## DUF5808 domain-containing protein (HVO_1894), Haloferax volcanii

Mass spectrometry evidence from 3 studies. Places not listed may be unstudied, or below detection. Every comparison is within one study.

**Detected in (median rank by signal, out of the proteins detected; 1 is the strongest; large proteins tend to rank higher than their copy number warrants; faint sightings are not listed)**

• cultured cells	#520 of 2100 (2 studies, 160 to 890)

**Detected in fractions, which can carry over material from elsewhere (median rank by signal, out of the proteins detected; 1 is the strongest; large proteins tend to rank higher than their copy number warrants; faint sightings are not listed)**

• cultured cells, membranes	#120 of 2200 (1 study)
• cultured cells, soluble fraction	#490 of 2200 (1 study)